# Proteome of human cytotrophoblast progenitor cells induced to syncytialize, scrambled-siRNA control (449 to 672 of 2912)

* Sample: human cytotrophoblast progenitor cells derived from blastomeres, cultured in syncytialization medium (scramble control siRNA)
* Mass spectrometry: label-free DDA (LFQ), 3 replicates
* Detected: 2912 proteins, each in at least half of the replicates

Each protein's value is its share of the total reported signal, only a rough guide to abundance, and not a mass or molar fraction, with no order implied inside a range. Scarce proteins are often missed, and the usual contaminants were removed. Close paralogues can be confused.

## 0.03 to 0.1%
ACAA2; ACAT1; AHCY; ANKRD17/ANKHD1; API5; ARHGAP1; ARL6IP5; ARPC4.
ATIC; ATP2A2; ATP5F1C; BASP1; CAMK2D; CAPN1; COPG1; CTSC.
CTTN; CYB5A; CYCS; DARS1; DBN1; DDX39B; DYNC1H1; ECH1.
EHD2; ERLIN2; EZR; FASN; FDPS; FERMT2; FKBP9; FUS.
GAA; GFPT1; GOT2; HDLBP; HLA-B; HMGA2; HNRNPAB; HNRNPH2.
HSPA2; IFI16; KHDRBS1; KHSRP; LARS1; LIMA1; LMAN2; MAP1B.
MARCKSL1; MATR3; MLEC; MT-CO1; MYADM; NARS1; NONO; NPC2.
PALLD; PCYOX1; PHB1; PHPT1; PPP3CA; PRDX5; PSMA3; PSMB3.
PSMB4; PSMC5; PYGB; RAB11B/RAB11A; RAB2A; RAB7A; RANBP1; RARS1.
RBBP4; RHOC; RPL36AL/RPL36A; RPS21; RUVBL1; SAR1A; SARS1; SCRN1.
SEC61A1; SERPINB6; SFPQ; SLC1A5; SLC3A2; SPCS2; SPTAN1; SRSF1.
SRSF2; SSB; STIP1; STT3A; TCP1; TFG; TFRC; TMED7/TICAM2.
TPP1; TXNDC17; UGP2; UQCRC1; UQCRC2; VAPA; VDAC3; YWHAB.

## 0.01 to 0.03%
ACADVL; ACAT2; ACTR1A; ADAM9; AIFM1; AKR1C1/AKR1C2; ANXA11; AP2B1; APEX1; ARCN1; ARPC1A; ARPC1B; ARPC5; ASS1; B2M; BCAP31; BCAT1; BZW1; CBR1; CIRBP.
CNPY2; CORO1B; CSRP2; DDB1; DDX17; DECR1; DHCR7; DHX9; DLD; EIF2S3/EIF2S3B; EIF4A2; EIF4H; EIF6; EPB41L2; ERO1A; ESD; ETFB; FABP4; FAF2; FAM114A1.
FAU; FH; FKBP7; FTL; FTO; GDI1; GLG1; GNAI3; GOLGB1; GPX8; H2BC3/H2BC21/H2BC17/…; HDGF; HECTD3; HINT1; HK2; HM13; HNRNPC; HNRNPF; HNRNPH3; HSD17B10.
HSD17B4; IARS1; IKBIP; IPO5; LMNB2; MME; MOGS; MTPN; MYL9; MYO1C; MYOF; NUCB2; OLA1; P3H3; PA2G4; PAPSS2; PDE5A; PDIA5; PDLIM7; PDXK.
PGM1; PLIN2; PPIC; PPP1CA; PRKDC; PRMT1; PRXL2A; PSMB7; PSMB8; PSMC1; PSMC3; PSMD13; RAB14; RAB5C; RAD23B; RAI14; RPLP1; RPS10/RPS10P5; RPS27L; RTCB.
S100A11; SCARB2; SDF4; SEC22B; SF3A1; SFXN1; SLC25A1; SLC25A20; SNRPD1; SRSF3; SSBP1; SYNE1; TMEM43; TWF2; UBE2V1; VPS35; YARS1; YWHAG; YWHAQ; ZYX.